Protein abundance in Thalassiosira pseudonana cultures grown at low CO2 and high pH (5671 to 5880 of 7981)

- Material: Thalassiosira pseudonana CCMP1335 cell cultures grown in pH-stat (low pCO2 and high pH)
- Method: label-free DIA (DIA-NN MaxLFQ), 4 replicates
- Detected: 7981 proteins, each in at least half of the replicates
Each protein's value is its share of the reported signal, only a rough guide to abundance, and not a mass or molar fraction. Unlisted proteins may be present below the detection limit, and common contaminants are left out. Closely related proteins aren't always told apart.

| rank | symbol | protein name | abundance (ppm) | seen in |
| --- | --- | --- | --- | --- |
| 5671 | THAPSDRAFT_22837 | Uncharacterized protein | 4.2 | 4/4 |
| 5672 | THAPSDRAFT_263504 | Pas-domain protein | 4.2 | 4/4 |
| 5673 | THAPSDRAFT_1042 | Glycosyltransferase family 92 protein | 4.2 | 4/4 |
| 5674 | THAPSDRAFT_2447 | Uncharacterized protein | 4.2 | 4/4 |
| 5675 | THAPSDRAFT_21852 | BRCT domain-containing protein | 4.2 | 4/4 |
| 5676 | THAPSDRAFT_34077 | IMP-specific 5'-nucleotidase 1 | 4.2 | 4/4 |
| 5677 | THAPSDRAFT_9031 | Vacuolar protein sorting-associated protein 28 homolog | 4.2 | 4/4 |
| 5678 | THAPS_38095 | ABC transporter domain-containing protein | 4.2 | 4/4 |
| 5679 | THAPSDRAFT_3956 | Uncharacterized protein | 4.2 | 4/4 |
| 5680 | THAPSDRAFT_11115 | Uncharacterized protein | 4.2 | 4/4 |
| 5681 | THAPS_35510 | SET-domain containing protein | 4.2 | 4/4 |
| 5682 | THAPSDRAFT_20935 | PHD-type domain-containing protein | 4.2 | 4/4 |
| 5683 | UroS | Uroporphyrinogen-III synthase | 4.2 | 4/4 |
| 5684 | THAPSDRAFT_2206 | RRM domain-containing protein | 4.2 | 4/4 |
| 5685 | THAPS_263051 | Copper transporter | 4.2 | 4/4 |
| 5686 | THAPS_23421 | Tim44-like domain-containing protein | 4.2 | 4/4 |
| 5687 | THAPSDRAFT_262620 | Ankyrin domain-containing protein | 4.2 | 4/4 |
| 5688 | THAPSDRAFT_11801 | 16S rRNA (uracil(1498)-N(3))-methyltransferase | 4.2 | 4/4 |
| 5689 | THAPSDRAFT_24267 | FPL domain-containing protein | 4.2 | 4/4 |
| 5690 | THAPSDRAFT_24562 | GRIP domain-containing protein | 4.2 | 4/4 |
| 5691 | THAPSDRAFT_2442 | Sulfotransferase domain-containing protein | 4.2 | 4/4 |
| 5692 | THAPSDRAFT_40385 | ABC transporter | 4.2 | 4/4 |
| 5693 | THAPSDRAFT_263866 | Aspartate/glutamate/uridylate kinase domain-containing protein | 4.1 | 4/4 |
| 5694 | THAPSDRAFT_24813 | Uncharacterized protein | 4.1 | 4/4 |
| 5695 | THAPSDRAFT_7379 | HSF-type DNA-binding domain-containing protein | 4.1 | 4/4 |
| 5696 | THAPSDRAFT_10244 | Serine aminopeptidase S33 domain-containing protein | 4.1 | 4/4 |
| 5697 | THAPSDRAFT_25679 | Uncharacterized protein | 4.1 | 4/4 |
| 5698 | THAPSDRAFT_261176 | prolyl aminopeptidase | 4.1 | 4/4 |
| 5699 | THAPSDRAFT_24879 | Uncharacterized protein | 4.1 | 4/4 |
| 5700 | THAPSDRAFT_25067 | Uncharacterized protein | 4.1 | 4/4 |
| 5701 | THAPSDRAFT_22316 | RNA-binding S4 domain-containing protein | 4.1 | 4/4 |
| 5702 | THAPS_25435 | EGF-like domain-containing protein | 4.1 | 4/4 |
| 5703 | THAPSDRAFT_264438 | Peroxisomal targeting signal receptor | 4.1 | 4/4 |
| 5704 | THAPSDRAFT_17651 | Phosphoglycerate mutase | 4.1 | 4/4 |
| 5705 | THAPS_15605 | Cyclic nucleotide-binding domain-containing protein | 4.1 | 4/4 |
| 5706 | THAPSDRAFT_3625 | NADPH--hemoprotein reductase | 4.1 | 4/4 |
| 5707 | THAPSDRAFT_3280 | Uncharacterized protein | 4.1 | 4/4 |
| 5708 | THAPSDRAFT_2200 | Uncharacterized protein | 4.1 | 4/4 |
| 5709 | THAPSDRAFT_8793 | Peroxide stress protein YaaA | 4.1 | 4/4 |
| 5710 | THAPSDRAFT_21656 | Uncharacterized protein | 4.1 | 4/4 |
| 5711 | THAPSDRAFT_25135 | UDENN domain-containing protein | 4.1 | 4/4 |
| 5712 | THAPSDRAFT_37562 | Protein kinase domain-containing protein | 4 | 4/4 |
| 5713 | THAPSDRAFT_23106 | Uncharacterized protein | 4 | 4/4 |
| 5714 | THAPSDRAFT_24320 | Uncharacterized protein | 4 | 4/4 |
| 5715 | THAPSDRAFT_12094 | Uncharacterized protein | 4 | 4/4 |
| 5716 | THAPSDRAFT_32693 | ATP-dependent RNA helicase | 4 | 4/4 |
| 5717 | THAPSDRAFT_22947 | E3 ubiquitin-protein ligase | 4 | 4/4 |
| 5718 | THAPS_25364 | BTB domain-containing protein | 4 | 4/4 |
| 5719 | THAPSDRAFT_39141 | Rhodanese domain-containing protein | 4 | 4/4 |
| 5720 | THAPS_23362 | Uncharacterized protein | 4 | 4/4 |
| 5721 | THAPSDRAFT_33724 | Fumarylacetoacetase | 4 | 4/4 |
| 5722 | THAPSDRAFT_34042 | Serine aminopeptidase S33 domain-containing protein | 4 | 4/4 |
| 5723 | THAPSDRAFT_268486 | Mannosyltransferase | 4 | 4/4 |
| 5724 | THAPSDRAFT_269699 | Uncharacterized protein | 4 | 4/4 |
| 5725 | THAPSDRAFT_4555 | Uncharacterized protein | 4 | 4/4 |
| 5726 | THAPSDRAFT_24300 | Uncharacterized protein | 4 | 4/4 |
| 5727 | THAPSDRAFT_8909 | Uncharacterized protein | 4 | 4/4 |
| 5728 | THAPSDRAFT_2673 | Rieske domain-containing protein | 4 | 4/4 |
| 5729 | THAPSDRAFT_11958 | Kinetochore protein Nuf2 N-terminal domain-containing protein | 4 | 4/4 |
| 5730 | THAPSDRAFT_34735 | Radical SAM core domain-containing protein | 4 | 4/4 |
| 5731 | THAPSDRAFT_25073 | Uncharacterized protein | 4 | 4/4 |
| 5732 | THAPSDRAFT_21683 | Plant heme peroxidase family profile domain-containing protein | 4 | 4/4 |
| 5733 | CGL1 | cystathionine gamma-lyase | 4 | 4/4 |
| 5734 | THAPS_7023 | Uncharacterized protein | 4 | 4/4 |
| 5735 | THAPSDRAFT_31294 | Uncharacterized protein | 4 | 4/4 |
| 5736 | THAPSDRAFT_20825 | Fe2OG dioxygenase domain-containing protein | 4 | 4/4 |
| 5737 | THAPSDRAFT_262646 | Uncharacterized protein | 4 | 4/4 |
| 5738 | THAPSDRAFT_7917 | Uncharacterized protein | 4 | 4/4 |
| 5739 | THAPSDRAFT_3913 | [phosphatase 2A protein]-leucine-carboxy methyltransferase | 4 | 4/4 |
| 5740 | THAPSDRAFT_23771 | LysM domain-containing protein | 4 | 4/4 |
| 5741 | THAPS_264498 | Rhodanese domain-containing protein | 4 | 4/4 |
| 5742 | THAPSDRAFT_262025 | GH18 domain-containing protein | 3.9 | 4/4 |
| 5743 | THAPSDRAFT_10475 | Hexosyltransferase | 3.9 | 4/4 |
| 5744 | THAPSDRAFT_25701 | Uncharacterized protein | 3.9 | 4/4 |
| 5745 | THAPSDRAFT_25163 | Uncharacterized protein | 3.9 | 4/4 |
| 5746 | THAPSDRAFT_38845 | ABC transporter | 3.9 | 4/4 |
| 5747 | THAPS_6652 | Uncharacterized protein | 3.9 | 4/4 |
| 5748 | THAPSDRAFT_4409 | Plastid lipid-associated protein/fibrillin conserved domain-containing protein | 3.9 | 4/4 |
| 5749 | THAPSDRAFT_1927 | Diatom pyrenoid component 2 domain-containing protein | 3.9 | 4/4 |
| 5750 | THAPSDRAFT_3179 | Uncharacterized protein | 3.9 | 4/4 |
| 5751 | THAPSDRAFT_22781 | Uncharacterized protein | 3.9 | 4/4 |
| 5752 | THAPSDRAFT_18071 | Ubiquitin-like protease family profile domain-containing protein | 3.9 | 4/4 |
| 5753 | THAPS_263081 | L domain-like protein | 3.9 | 4/4 |
| 5754 | THAPSDRAFT_6348 | Putative gamma-glutamylcyclotransferase | 3.9 | 4/4 |
| 5755 | THAPSDRAFT_24408 | PDZ domain-containing protein | 3.9 | 4/4 |
| 5756 | THAPS_23393 | STI1 domain-containing protein | 3.9 | 4/4 |
| 5757 | THAPSDRAFT_23277 | Endonuclease/exonuclease/phosphatase domain-containing protein | 3.9 | 4/4 |
| 5758 | THAPS_263127 | Ser/thr kinase | 3.9 | 4/4 |
| 5759 | THAPSDRAFT_21955 | UBX domain-containing protein | 3.9 | 4/4 |
| 5760 | THAPSDRAFT_261387 | ATP synthase mitochondrial F1 complex assembly factor 1 | 3.9 | 4/4 |
| 5761 | THAPSDRAFT_6062 | Uncharacterized protein | 3.9 | 4/4 |
| 5762 | THAPSDRAFT_24519 | Chitin-binding type-2 domain-containing protein | 3.9 | 4/4 |
| 5763 | THAPSDRAFT_4027 | Uncharacterized protein | 3.9 | 4/4 |
| 5764 | THAPSDRAFT_22922 | EF-hand domain-containing protein | 3.9 | 4/4 |
| 5765 | THAPSDRAFT_21795 | SCP domain-containing protein | 3.9 | 4/4 |
| 5766 | THAPSDRAFT_31438 | Deoxyhypusine monooxygenase | 3.9 | 4/4 |
| 5767 | THAPSDRAFT_20768 | Fe2OG dioxygenase domain-containing protein | 3.9 | 4/4 |
| 5768 | THAPSDRAFT_9520 | Uncharacterized protein | 3.9 | 4/4 |
| 5769 | THAPS_23344 | Uncharacterized protein | 3.9 | 4/4 |
| 5770 | TAL1_2 | Triacylglycerol lipase-like protein | 3.9 | 4/4 |
| 5771 | THAPSDRAFT_12570 | RNA helicase | 3.9 | 4/4 |
| 5772 | THAPSDRAFT_1636 | Cation efflux protein transmembrane domain-containing protein | 3.9 | 4/4 |
| 5773 | THAPSDRAFT_22630 | Uncharacterized protein | 3.9 | 4/4 |
| 5774 | THAPSDRAFT_20783 | FAD/NAD(P)-binding domain-containing protein | 3.9 | 4/4 |
| 5775 | THAPSDRAFT_14030 | Calmodulin | 3.9 | 4/4 |
| 5776 | THAPSDRAFT_262731 | Uncharacterized protein | 3.9 | 4/4 |
| 5777 | THAPSDRAFT_32491 | Cytochrome P450 | 3.9 | 4/4 |
| 5778 | THAPSDRAFT_7683 | DnaJ-like protein C11 C-terminal domain-containing protein | 3.9 | 4/4 |
| 5779 | THAPSDRAFT_21104 | GH16 domain-containing protein | 3.9 | 4/4 |
| 5780 | THAPSDRAFT_23932 | Uncharacterized protein | 3.9 | 4/4 |
| 5781 | THAPSDRAFT_261827 | Thioredoxin domain-containing protein | 3.9 | 4/4 |
| 5782 | ECR1 | Peroxisomal trans-2-enoyl-CoA reductase | 3.9 | 4/4 |
| 5783 | THAPSDRAFT_33984 | Protein kinase domain-containing protein | 3.9 | 4/4 |
| 5784 | THAPSDRAFT_20661 | R3H domain-containing protein | 3.8 | 4/4 |
| 5785 | THAPSDRAFT_6209 | Amidohydrolase-related domain-containing protein | 3.8 | 4/4 |
| 5786 | THAPSDRAFT_2318 | Bromo domain-containing protein | 3.8 | 4/4 |
| 5787 | THAPSDRAFT_11296 | Zn(2)-C6 fungal-type domain-containing protein | 3.8 | 4/4 |
| 5788 | THAPSDRAFT_4834 | 6-pyruvoyltetrahydropterin synthase | 3.8 | 4/4 |
| 5789 | THAPSDRAFT_7707 | Sulfotransferase domain-containing protein | 3.8 | 4/4 |
| 5790 | THAPSDRAFT_1063 | Uncharacterized protein | 3.8 | 4/4 |
| 5791 | THAPSDRAFT_11960 | Sulfotransferase domain-containing protein | 3.8 | 4/4 |
| 5792 | THAPSDRAFT_25110 | VLRF1 domain-containing protein | 3.8 | 4/4 |
| 5793 | THAPSDRAFT_9494 | J domain-containing protein | 3.8 | 4/4 |
| 5794 | THAPSDRAFT_1015 | Uncharacterized protein | 3.8 | 4/4 |
| 5795 | THAPSDRAFT_4659 | Uncharacterized protein | 3.8 | 4/4 |
| 5796 | THAPSDRAFT_bd783 | Rieske domain-containing protein | 3.8 | 4/4 |
| 5797 | THAPS_23605 | Sulfotransferase domain-containing protein | 3.8 | 4/4 |
| 5798 | THAPSDRAFT_4292 | Uncharacterized protein | 3.8 | 4/4 |
| 5799 | THAPSDRAFT_20874 | ABC transporter domain-containing protein | 3.8 | 4/4 |
| 5800 | THAPSDRAFT_5420 | Uncharacterized protein | 3.8 | 3/4 |
| 5801 | THAPSDRAFT_8301 | Uncharacterized protein | 3.8 | 4/4 |
| 5802 | THAPSDRAFT_18392 | Prolyl 4-hydroxylase alpha subunit domain-containing protein | 3.8 | 4/4 |
| 5803 | THAPSDRAFT_267957 | Translation elongation factor ef-1 alpha | 3.8 | 4/4 |
| 5804 | THAPS_263251 | Protein kinase | 3.8 | 4/4 |
| 5805 | THAPSDRAFT_bd863 | Uncharacterized protein | 3.8 | 4/4 |
| 5806 | THAPSDRAFT_9771 | DNA topoisomerase I DNA binding eukaryotic-type domain-containing protein | 3.8 | 4/4 |
| 5807 | THAPSDRAFT_6316 | BSD domain-containing protein | 3.8 | 4/4 |
| 5808 | THAPSDRAFT_11746 | H15 domain-containing protein | 3.8 | 4/4 |
| 5809 | THAPSDRAFT_5288 | Uncharacterized protein | 3.8 | 4/4 |
| 5810 | THAPSDRAFT_8130 | Uncharacterized protein | 3.8 | 4/4 |
| 5811 | THAPSDRAFT_23308 | DUF6824 domain-containing protein | 3.8 | 4/4 |
| 5812 | THAPSDRAFT_12021 | Uncharacterized protein | 3.8 | 4/4 |
| 5813 | THAPSDRAFT_9506 | WW domain-containing protein | 3.8 | 4/4 |
| 5814 | THAPSDRAFT_2137 | JmjC domain-containing protein | 3.8 | 4/4 |
| 5815 | THAPSDRAFT_25868 | Uncharacterized protein | 3.8 | 4/4 |
| 5816 | THAPSDRAFT_30004 | Uncharacterized protein | 3.8 | 4/4 |
| 5817 | THAPSDRAFT_2996 | Uncharacterized protein | 3.8 | 2/4 |
| 5818 | THAPSDRAFT_11878 | sn-1-specific diacylglycerol lipase | 3.7 | 4/4 |
| 5819 | THAPSDRAFT_2927 | Uncharacterized protein | 3.7 | 4/4 |
| 5820 | THAPSDRAFT_262201 | PPM-type phosphatase domain-containing protein | 3.7 | 4/4 |
| 5821 | THAPSDRAFT_2519 | J domain-containing protein | 3.7 | 4/4 |
| 5822 | THAPSDRAFT_33696 | RING finger and CHY zinc finger domain-containing protein 1 | 3.7 | 4/4 |
| 5823 | THAPSDRAFT_267933 | non-specific serine/threonine protein kinase | 3.7 | 4/4 |
| 5824 | THAPSDRAFT_2916 | Thiaminase-2/PQQC domain-containing protein | 3.7 | 4/4 |
| 5825 | THAPSDRAFT_6273 | Uncharacterized protein | 3.7 | 4/4 |
| 5826 | THAPSDRAFT_1770 | Secreted protein | 3.7 | 4/4 |
| 5827 | THAPSDRAFT_23040 | Uncharacterized protein | 3.7 | 4/4 |
| 5828 | THAPSDRAFT_3867 | Phosphotyrosine protein phosphatase I domain-containing protein | 3.7 | 4/4 |
| 5829 | THAPSDRAFT_24018 | Uncharacterized protein | 3.7 | 4/4 |
| 5830 | THAPSDRAFT_261472 | Uncharacterized protein | 3.7 | 4/4 |
| 5831 | THAPSDRAFT_270005 | L domain-like protein | 3.7 | 4/4 |
| 5832 | THAPSDRAFT_34283 | Uncharacterized protein | 3.7 | 4/4 |
| 5833 | THAPSDRAFT_24680 | Sulfotransferase domain-containing protein | 3.7 | 4/4 |
| 5834 | THAPSDRAFT_21679 | 4Fe-4S ferredoxin-type domain-containing protein | 3.7 | 4/4 |
| 5835 | THAPSDRAFT_21438 | Uncharacterized protein | 3.7 | 4/4 |
| 5836 | THAPSDRAFT_1432 | Uncharacterized protein | 3.7 | 4/4 |
| 5837 | THAPSDRAFT_10006 | ubiquitinyl hydrolase 1 | 3.7 | 4/4 |
| 5838 | THAPSDRAFT_22544 | Fatty acid desaturase domain-containing protein | 3.7 | 4/4 |
| 5839 | THAPSDRAFT_12259 | U5 small nuclear ribonucleoprotein 200 kDa helicase | 3.7 | 4/4 |
| 5840 | THAPSDRAFT_22153 | J domain-containing protein | 3.7 | 4/4 |
| 5841 | THAPSDRAFT_9707 | SAP domain-containing protein | 3.7 | 4/4 |
| 5842 | THAPSDRAFT_bd756 | Uncharacterized protein | 3.7 | 4/4 |
| 5843 | THAPSDRAFT_2436 | CAAX prenyl protease 2/Lysostaphin resistance protein A-like domain-containing protein | 3.7 | 4/4 |
| 5844 | THAPSDRAFT_25466 | PDZ domain-containing protein | 3.7 | 4/4 |
| 5845 | THAPSDRAFT_27852 | Peptidyl-prolyl cis-trans isomerase | 3.7 | 4/4 |
| 5846 | THAPSDRAFT_14971 | protein-tyrosine-phosphatase | 3.7 | 4/4 |
| 5847 | THAPSDRAFT_8288 | SGNH hydrolase-type esterase domain-containing protein | 3.7 | 4/4 |
| 5848 | THAPSDRAFT_25535 | F5/8 type C domain-containing protein | 3.7 | 4/4 |
| 5849 | THAPSDRAFT_4146 | Uncharacterized protein | 3.7 | 4/4 |
| 5850 | THAPSDRAFT_25707 | Fe2OG dioxygenase domain-containing protein | 3.7 | 4/4 |
| 5851 | THAPSDRAFT_5830 | Uncharacterized protein | 3.7 | 4/4 |
| 5852 | THAPSDRAFT_7978 | Cation efflux protein transmembrane domain-containing protein | 3.6 | 4/4 |
| 5853 | THAPSDRAFT_32375 | Zinc transporter ZupT | 3.6 | 4/4 |
| 5854 | THAPSDRAFT_24815 | Sodium/calcium exchanger membrane region domain-containing protein | 3.6 | 4/4 |
| 5855 | THAPSDRAFT_1972 | Uncharacterized protein | 3.6 | 4/4 |
| 5856 | THAPS_25395 | Endonuclease/exonuclease/phosphatase domain-containing protein | 3.6 | 4/4 |
| 5857 | THAPSDRAFT_33682 | RNA polymerase | 3.6 | 4/4 |
| 5858 | THAPSDRAFT_bd878 | Aspartate aminotransferase | 3.6 | 4/4 |
| 5859 | THAPSDRAFT_20988 | J domain-containing protein | 3.6 | 4/4 |
| 5860 | THAPSDRAFT_2856 | Ubiquinone biosynthesis protein | 3.6 | 4/4 |
| 5861 | THAPSDRAFT_21586 | Uncharacterized protein | 3.6 | 4/4 |
| 5862 | THAPSDRAFT_25552 | Uncharacterized protein | 3.6 | 4/4 |
| 5863 | THAPSDRAFT_22177 | phytol kinase | 3.6 | 4/4 |
| 5864 | THAPSDRAFT_5063 | STI1 domain-containing protein | 3.6 | 4/4 |
| 5865 | THAPSDRAFT_25718 | RNA methyltransferase | 3.6 | 4/4 |
| 5866 | THAPSDRAFT_11831 | Methyltransferase type 11 domain-containing protein | 3.6 | 4/4 |
| 5867 | THAPSDRAFT_13089 | ABC transporter family | 3.6 | 4/4 |
| 5868 | THAPSDRAFT_40402 | ATP-dependent RNA helicase | 3.6 | 4/4 |
| 5869 | THAPSDRAFT_22087 | DUF218 domain-containing protein | 3.6 | 4/4 |
| 5870 | THAPSDRAFT_11918 | Uncharacterized protein | 3.6 | 4/4 |
| 5871 | THAPSDRAFT_4907 | Carbohydrate kinase PfkB domain-containing protein | 3.6 | 4/4 |
| 5872 | THAPSDRAFT_8679 | Bacterial bifunctional deaminase-reductase C-terminal domain-containing protein | 3.6 | 4/4 |
| 5873 | THAPSDRAFT_1696 | WW domain-containing protein | 3.6 | 4/4 |
| 5874 | THAPSDRAFT_9881 | Uncharacterized protein | 3.6 | 4/4 |
| 5875 | THAPSDRAFT_2019 | Uncharacterized protein | 3.6 | 4/4 |
| 5876 | THAPSDRAFT_2454 | Uncharacterized protein | 3.6 | 4/4 |
| 5877 | THAPSDRAFT_264337 | Peptidase S1 domain-containing protein | 3.6 | 4/4 |
| 5878 | THAPSDRAFT_8584 | PX domain-containing protein | 3.6 | 4/4 |
| 5879 | THAPSDRAFT_39110 | Uncharacterized protein | 3.6 | 4/4 |
| 5880 | THAPSDRAFT_23766 | F-box domain-containing protein | 3.6 | 4/4 |